Rab25 Ras-related protein Rab-25, Mus musculus

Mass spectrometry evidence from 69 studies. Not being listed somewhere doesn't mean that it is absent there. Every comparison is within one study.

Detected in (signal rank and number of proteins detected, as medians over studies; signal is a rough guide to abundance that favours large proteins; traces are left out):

  pancreatic cancer organoids  no. 490 of 5100 (1 study)
  paw skin  no. 630 of 6900 (2 studies, 610 to 640)
  Paneth cells  no. 790 of 4600 (1 study)
  Paneth cells (Mus musculus with Salmonella enterica)  no. 870 of 4600 (1 study)
  cornea  no. 450 of 1100 (1 study)
  intestinal epithelial cells  no. 1200 of 7300 (1 study)
  gastric epithelial cells  no. 1000 of 4400 (1 study)
  saliva  no. 880 of 2700 (1 study)
  skin  no. 1300 of 5100 (2 studies, 690 to 1900)
  intestine  no. 1600 of 7600 (3 studies, 1400 to 4100)
  large intestine  no. 1600 of 7300 (1 study)
  stomach  no. 1700 of 7700 (3 studies, 1300 to 2300)
  small intestine epithelium  no. 1300 of 4200 (2 studies, 980 to 1600)
  colon epithelium (Mus musculus with Citrobacter rodentium)  no. 1700 of 6300 (1 study)
  distal colon  no. 1700 of 6000 (1 study)
  pancreas  no. 2000 of 7400 (2 studies, 880 to 3000)
  intestinal organoids  no. 1700 of 5300 (2 studies, 1700 to 1800)
  small cell lung cancer cells  no. 1800 of 5700 (1 study)
  colon epithelial cells  no. 1700 of 4700 (5 studies, 970 to 2200)
  colon  no. 1500 of 3700 (10 studies, middle half 1300 to 1900)
  back skin  no. 1600 of 3600 (1 study)
  proximal colon  no. 2200 of 5900 (1 study)
  small intestine  no. 2200 of 6000 (2 studies, 2100 to 2300)
  prostate  no. 1600 of 3100 (2 studies, 1400 to 1800)
  colon (Mus musculus with Citrobacter rodentium)  no. 2000 of 4700 (1 study)
  alveolar type 2 cells  no. 1900 of 3700 (1 study)
  cecal submucosal edema  no. 1400 of 2100 (1 study)
  LM3 cells  no. 2500 of 5800 (1 study)
  ileum  no. 2600 of 6100 (1 study)
  jejunum  no. 2500 of 5400 (3 studies, 1500 to 2800)
  mIMCD3 cells  no. 2500 of 5500 (1 study)
  forepaw  no. 2200 of 3500 (1 study)
  pancreatic epithelial cells  no. 2700 of 5400 (1 study)
  pancreatic islets  no. 3500 of 8500 (2 studies, 3500 to 3600)
  lung  no. 3500 of 7700 (6 studies, 2600 to 4600)
  sublingual gland  no. 2600 of 3900 (1 study)
  submandibular gland  no. 2600 of 3900 (1 study)
  kidney tubules  no. 3600 of 6600 (1 study)
  kidney  no. 3900 of 6300 (10 studies, middle half 3000 to 4100)

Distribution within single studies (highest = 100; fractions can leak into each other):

  stomach 100, large intestine 78, small intestine 46, lung 29, down to kidney 11
  paw skin 100
  fractions of 4T1 cells: large extracellular vesicles 100, 2800 g pellet 61, small extracellular vesicles 35, blebbisomes 26, down to motile vesicles 16

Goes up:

  single pre-implantation mouse embryos | mTOR inhibitor (2 days) vs normal E4.5 | 2x (n=5)
  single pre-implantation mouse embryos | mTOR inhibitor (5 days) vs normal E4.5 | 4x (n=4)
  mouse embryonic stem cells (E14TG2a) differentiated towards epiblast-like cells | 72 h of epiblast-like cell induction vs untreated | quantified only in 72 h (n=4)
  kidney of C57BL/6J mice | 4 weeks vs 1 week of age | 2.5x (n=10)
  pancreatic islets of female mice | beta-cell Vps41 knockout vs floxed control | 3.3x (n=3)

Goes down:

  colon of adult C57BL/6 mice | DSS-induced colitis vs healthy control | 1.5x (n=2)
  tears of adult female mice | corneal abrasion (18 h) vs basal, in Pax6+/+ mice | 2.4x (n=5)
  tears of adult male mice | corneal abrasion (18 h) vs basal, in Pax6+/- mutant mice | 1.8x (n=5)

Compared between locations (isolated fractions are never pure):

  extracellular vesicles from mouse 4T1 breast cancer cells | MoVes vs small EVs | 1.7x lower (n=3)
  extracellular vesicles from mouse 4T1 breast cancer cells | MoVes vs large EVs | 6.7x lower (n=3)
  Mus musculus | cTECs vs mTECs | 1.5x lower (n=3)
  Mus musculus | distal vs proximal colon epithelium | 1.6x higher (n=4)
  Mus musculus | epithelial cell-enriched fraction vs whole jejunum tissue | 1.6x higher (n=9)